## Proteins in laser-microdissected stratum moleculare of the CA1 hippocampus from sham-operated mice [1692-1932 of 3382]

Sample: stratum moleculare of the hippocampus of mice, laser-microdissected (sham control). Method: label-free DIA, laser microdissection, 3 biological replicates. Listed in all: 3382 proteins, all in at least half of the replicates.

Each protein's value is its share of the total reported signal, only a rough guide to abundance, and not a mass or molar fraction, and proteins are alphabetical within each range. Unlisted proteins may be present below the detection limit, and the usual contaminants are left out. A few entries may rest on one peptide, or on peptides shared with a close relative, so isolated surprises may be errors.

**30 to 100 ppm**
- Broad substrate specificity ATP-binding cassette transporter ABCG2 (Abcg2)
- Actin-binding LIM protein 1 (Ablim1)
- Isobutyryl-CoA dehydrogenase, mitochondrial (Acad8)
- Complex I assembly factor ACAD9, mitochondrial (Acad9)
- Very long-chain specific acyl-CoA dehydrogenase, mitochondrial (Acadvl)
- Arf-GAP with coiled-coil, ANK repeat and PH domain-containing protein 2 (Acap2)
- Acylphosphatase-2 (Acyp2)
- Adenylosuccinate lyase (Adsl)
- Afadin (Afdn)
- Arf-GAP with GTPase, ANK repeat and PH domain-containing protein 1 (Agap1)
- Aminoacyl tRNA synthase complex-interacting multifunctional protein 1 (Aimp1)
- A-kinase anchor protein 7 isoform alpha (Akap7)
- 1,5-anhydro-D-fructose reductase (Akr1e2)
- Delta-aminolevulinic acid dehydratase (Alad)
- Delta-1-pyrroline-5-carboxylate dehydrogenase, mitochondrial (Aldh4a1)
- Acidic leucine-rich nuclear phosphoprotein 32 family member B (Anp32b)
- AP-3 complex subunit mu-2 (Ap3m2)
- Amyloid-beta A4 precursor protein-binding family A member 1 (Apba1)
- Acylamino-acid-releasing enzyme (Apeh)
- Coatomer subunit delta (Arcn1)
- Rho GTPase-activating protein 32 (Arhgap32)
- Rho guanine nucleotide exchange factor 6 (Arhgef6)
- Rho guanine nucleotide exchange factor 7 (Arhgef7)
- Armadillo repeat-containing protein 6 (Armc6)
- Damage-control phosphatase ARMT1 (Armt1)
- Arpin (Arpin)
- Arf-GAP with SH3 domain, ANK repeat and PH domain-containing protein 1 (Asap1)
- Alpha-tubulin N-acetyltransferase 1 (Atat1)
- ATP synthase mitochondrial F1 complex assembly factor 1 (Atpaf1)
- Ataxin-10 (Atxn10)
- Branched-chain-amino-acid aminotransferase, mitochondrial (Bcat2)
- bMERB domain-containing protein 1 (Bmerb1)
- BolA-like protein 1 (Bola1)
- BMP/retinoic acid-inducible neural-specific protein 1 (Brinp1)
- Catalase (Cat)
- Coiled-coil domain-containing protein 124 (Ccdc124)
- Coiled-coil domain-containing protein 177 (Ccdc177)
- CD151 antigen (Cd151)
- Cyclin-dependent kinase 5 (Cdk5)
- Protein CDV3 (Cdv3)
- Centrosomal protein of 170 kDa (Cep170)
- Choline/ethanolamine kinase (Chkb)
- Cytoskeleton-associated protein 5 (Ckap5)
- CLIP-associating protein 1 (Clasp1)
- Chloride intracellular channel protein 1 (Clic1)
- Mitochondrial disaggregase (Clpb)
- Clavesin-2 (Clvs2)
- Ciliary neurotrophic factor receptor subunit alpha (Cntfr)
- Contactin-2 (Cntn2)
- Collagen alpha-1(IV) chain (Col4a1)
- COMM domain-containing protein 2 (Commd2)
- Catechol O-methyltransferase (Comt)
- Coatomer subunit alpha (Copa)
- Coatomer subunit beta (Copb1)
- Coatomer subunit beta' (Copb2)
- COP9 signalosome complex subunit 5 (Cops5)
- Carnitine O-acetyltransferase (Crat)
- Quinone oxidoreductase (Cryz)
- Catenin delta-1 (Ctnnd1)
- NADH-cytochrome b5 reductase 1 (Cyb5r1)
- Cytohesin-2 (Cyth2)
- Dolichyl-diphosphooligosaccharide--protein glycosyltransferase 48 kDa subunit (Ddost)
- ATP-dependent RNA helicase DDX1 (Ddx1)
- Spliceosome RNA helicase Ddx39b (Ddx39b)
- 2,4-dienoyl-CoA reductase [(3E)-enoyl-CoA-producing], mitochondrial (Decr1)
- Density-regulated protein (Denr)
- Diacylglycerol kinase beta (Dgkb)
- Diacylglycerol kinase theta (Dgkq)
- Disco-interacting protein 2 homolog B (Dip2b)
- Dystrophia myotonica WD repeat-containing protein (Dmwd)
- DnaJ homolog subfamily A member 1 (Dnaja1)
- Developmentally-regulated GTP-binding protein 2 (Drg2)
- Cytoplasmic dynein 1 light intermediate chain 2 (Dync1li2)
- Eukaryotic translation initiation factor 3 subunit C (Eif3c)
- Eukaryotic translation initiation factor 3 subunit J-A (Eif3j1/Eif3j2)
- Eukaryotic translation initiation factor 4E (Eif4e)
- Eukaryotic translation initiation factor 4 gamma 2 (Eif4g2)
- Eukaryotic translation initiation factor 5 (Eif5)
- Ectonucleoside triphosphate diphosphohydrolase 1 (Entpd1)
- Ectonucleoside triphosphate diphosphohydrolase 2 (Entpd2)
- Enhancer of rudimentary homolog (Erh)
- Exocyst complex component 5 (Exoc5)
- Fumarylacetoacetase (Fah)
- F-box only protein 6 (Fbxo6)
- Peptidyl-prolyl cis-trans isomerase FKBP4 (Fkbp4)
- RNA-binding protein FXR2 (Fxr2)
- Ras GTPase-activating protein-binding protein 1 (G3bp1)
- Gamma-aminobutyric acid receptor subunit alpha-5 (Gabra5)
- Gamma-aminobutyric acid receptor subunit beta-2 (Gabrb2)
- Glucose-fructose oxidoreductase domain-containing protein 1 (Gfod1)
- Geranylgeranyl pyrophosphate synthase (Ggps1)
- PDZ domain-containing protein GIPC1 (Gipc1)
- Glutaredoxin-1 (Glrx)
- Golgi reassembly-stacking protein 2 (Gorasp2)
- Eukaryotic peptide chain release factor GTP-binding subunit ERF3A (Gspt1)
- Glutathione reductase, mitochondrial (Gsr)
- Guanylate cyclase soluble subunit beta-1 (Gucy1b1)
- Very-long-chain (3R)-3-hydroxyacyl-CoA dehydratase 3 (Hacd3)
- Beta-hexosaminidase subunit alpha (Hexa)
- 3-hydroxyisobutyryl-CoA hydrolase, mitochondrial (Hibch)
- Hydroxymethylglutaryl-CoA synthase, cytoplasmic (Hmgcs1)
- Heterogeneous nuclear ribonucleoprotein D-like (Hnrnpdl)
- Heterogeneous nuclear ribonucleoprotein H (Hnrnph1)
- Heterogeneous nuclear ribonucleoprotein M (Hnrnpm)
- Peroxisomal multifunctional enzyme type 2 (Hsd17b4)
- Inactive hydroxysteroid dehydrogenase-like protein 1 (Hsdl1)
- Protein IMPACT (Impact)
- Phosphatidylinositol 4,5-bisphosphate 5-phosphatase A (Inpp5j)
- IST1 homolog (Ist1)
- Junctophilin-3 (Jph3)
- Lysine--tRNA ligase (Kars1)
- Voltage-gated potassium channel KCNC1 (Kcnc1)
- Voltage-gated potassium channel KCNC3 (Kcnc3)
- ATP-sensitive inward rectifier potassium channel 10 (Kcnj10)
- Far upstream element-binding protein 2 (Khsrp)
- Importin subunit alpha-7 (Kpna6)
- Lamin-B2 (Lmnb2)
- Leucine-rich repeat-containing protein 47 (Lrrc47)
- Leucine-rich repeat-containing protein 4B (Lrrc4b)
- Mitogen-activated protein kinase kinase kinase kinase 3 (Map4k3)
- MAPK-interacting and spindle-stabilizing protein-like (Mapk1ip1l)
- Mitogen-activated protein kinase 9 (Mapk9)
- Serine/threonine-protein kinase MARK2 (Mark2)
- Methionine adenosyltransferase 2 subunit beta (Mat2b)
- Methylcrotonoyl-CoA carboxylase subunit alpha, mitochondrial (Mccc1)
- Meiosis-specific coiled-coil domain-containing protein MEIOC (Meioc)
- LRP chaperone MESD (Mesd)
- Large ribosomal subunit protein bL12m (Mrpl12)
- Large ribosomal subunit protein uL18m (Mrpl18)
- Large ribosomal subunit protein mL37 (Mrpl37)
- Small ribosomal subunit protein mS26 (Mrps26)
- Small ribosomal subunit protein mS27 (Mrps27)
- Large ribosomal subunit protein mL65 (Mrps30)
- Mitochondrial peptide methionine sulfoxide reductase (Msra)
- Mitochondrial amidoxime reducing component 2 (Mtarc2)
- Myotubularin-related protein 9 (Mtmr9)
- ATP-dependent (S)-NAD(P)H-hydrate dehydratase (Naxd)
- Neurocalcin-delta (Ncald)
- Nicastrin (Ncstn)
- Protein arginine methyltransferase NDUFAF7, mitochondrial (Ndufaf7)
- Neogenin (Neo1)
- Neurofibromin (Nf1)
- Nuclear factor 1 A-type (Nfia)
- Ephexin-1 (Ngef)
- Neuroligin 4-like (Nlgn4l)
- Nuclear receptor-binding protein 2 (Nrbp2)
- Neuropilin-2 (Nrp2)
- RNA cytosine C(5)-methyltransferase NSUN2 (Nsun2)
- U8 snoRNA-decapping enzyme (Nudt16)
- NACHT and WD repeat domain-containing protein 2 (Nwd2)
- 5-oxoprolinase (Oplah)
- Oxysterol-binding protein 2 (Osbp2)
- Osteoclast-stimulating factor 1 (Ostf1)
- Proliferation-associated protein 2G4 (Pa2g4)
- Protein-arginine deiminase type-2 (Padi2)
- Palmdelphin (Palmd)
- Programmed cell death protein 5 (Pdcd5)
- 3',5'-cyclic-AMP phosphodiesterase 4A (Pde4a)
- Protein disulfide-isomerase A6 (Pdia6)
- PDZ and LIM domain protein 5 (Pdlim5)
- [Pyruvate dehydrogenase [acetyl-transferring]]-phosphatase 1, mitochondrial (Pdp1)
- Prefoldin subunit 1 (Pfdn1)
- Serine/threonine-protein phosphatase PGAM5, mitochondrial (Pgam5)
- Phosphoacetylglucosamine mutase (Pgm3)
- Phospholipase A-2-activating protein (Plaa)
- Inorganic pyrophosphatase 2, mitochondrial (Ppa2)
- Serine/threonine-protein phosphatase 4 catalytic subunit (Ppp4c)
- Serine/threonine-protein phosphatase 6 regulatory subunit 3 (Ppp6r3)
- 5'-AMP-activated protein kinase catalytic subunit alpha-1 (Prkaa1)
- Exopolyphosphatase PRUNE1 (Prune1)
- Prostamide/prostaglandin F synthase (Prxl2b)
- PC4 and SFRS1-interacting protein (Psip1)
- 26S proteasome non-ATPase regulatory subunit 4 (Psmd4)
- Prostaglandin reductase 2 (Ptgr2)
- UPF0598 protein C8orf82 homolog (Q8VE95)
- Ester hydrolase C11orf54 homolog (Q91V76)
- Ras-related protein Rab-27B (Rab27b)
- Ras-related protein Rab-39B (Rab39b)
- Rab3 GTPase-activating protein catalytic subunit (Rab3gap1)
- Ras-related protein Rab-4A (Rab4a)
- Ras-related protein Rab-9A (Rab9a)
- Rab GTPase-activating protein 1 (Rabgap1)
- Arginine--tRNA ligase, cytoplasmic (Rars1)
- RNA-binding protein 12 (Rbm12)
- RAB11-binding protein RELCH (Relch)
- GTP-binding protein REM 2 (Rem2)
- RalBP1-associated Eps domain-containing protein 1 (Reps1)
- Oligoribonuclease, mitochondrial (Rexo2)
- Raftlin-2 (Rftn2)
- Rho family-interacting cell polarization regulator 1 (Ripor1)
- Roundabout homolog 2 (Robo2)
- Small ribosomal subunit protein uS8 (Rps15a)
- Small ribosomal subunit protein eS24 (Rps24)
- Small ribosomal subunit protein eS8 (Rps8)
- RNA-splicing ligase RtcB homolog (Rtcb)
- Reticulon-4 receptor (Rtn4r)
- NAD(+) hydrolase SARM1 (Sarm1)
- Protein SCAI (Scai)
- Protein transport protein Sec23A (Sec23a)
- Selenoprotein M (Selenom)
- Septin-4 (Septin4)
- Seizure 6-like protein (Sez6l)
- SH2 domain-containing protein 5 (Sh2d5)
- Protein Shroom2 (Shroom2)
- Signal-induced proliferation-associated 1-like protein 3 (Sipa1l3)
- Sickle tail protein (Skt)
- Solute carrier family 12 member 2 (Slc12a2)
- Excitatory amino acid transporter 1 (Slc1a3)
- Sodium/potassium/calcium exchanger 4 (Slc24a4)
- Tricarboxylate transport protein, mitochondrial (Slc25a1)
- Long-chain fatty acid transport protein 4 (Slc27a4)
- Spermine synthase (Sms)
- Small nuclear ribonucleoprotein-associated protein B (Snrpb/Snrpn)
- Somatostatin (Sst)
- Stromal interaction molecule 2 (Stim2)
- E3 ubiquitin-protein ligase CHIP (Stub1)
- Syntaxin-6 (Stx6)
- Activated RNA polymerase II transcriptional coactivator p15 (Sub1)
- Protein SGT1 homolog (Sugt1)
- Synapsin-3 (Syn3)
- Protein TANC1 (Tanc1)
- TBC1 domain family member 24 (Tbc1d24)
- Tubulin-specific chaperone D (Tbcd)
- Transferrin receptor protein 1 (Tfrc)
- Thimet oligopeptidase (Thop1)
- Mitochondrial import inner membrane translocase subunit Tim29 (Timm29)
- Tubulointerstitial nephritis antigen-like (Tinagl1)
- Translation machinery-associated protein 7 (Tma7)
- Protein disulfide-isomerase TMX3 (Tmx3)
- Trafficking protein particle complex subunit 4 (Trappc4)
- E3 ubiquitin-protein ligase TRIM32 (Trim32)
- Tetratricopeptide repeat protein 9A (Ttc9)
- Tetratricopeptide repeat protein 9B (Ttc9b)
- Tubulin--tyrosine ligase-like protein 12 (Ttll12)
- Prefoldin subunit 3 (Vbp1)
- Deubiquitinating protein VCPIP1 (Vcpip1)
- Vacuolar protein-sorting-associated protein 25 (Vps25)
- Vacuolar protein sorting-associated protein 26A (Vps26a)
- Vacuolar protein sorting-associated protein 28 homolog (Vps28)
- Vacuolar protein-sorting-associated protein 36 (Vps36)
- WD repeat-containing protein 47 (Wdr47)